## APX5 – Probable L-ascorbate peroxidase 5, chloroplastic, Oryza sativa

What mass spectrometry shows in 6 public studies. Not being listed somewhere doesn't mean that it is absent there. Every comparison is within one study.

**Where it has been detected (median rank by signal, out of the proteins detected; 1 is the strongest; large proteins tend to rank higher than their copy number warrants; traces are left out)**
  anther | no. 860 of 1600 (1 study)
  cultured cells | no. 1100 of 1900 (1 study)
  seedling | no. 2200 of 4200 (1 study)
  leaf | no. 3300 of 7500 (3 studies, 2100 to 4300)
  seed | no. 3400 of 6000 (1 study)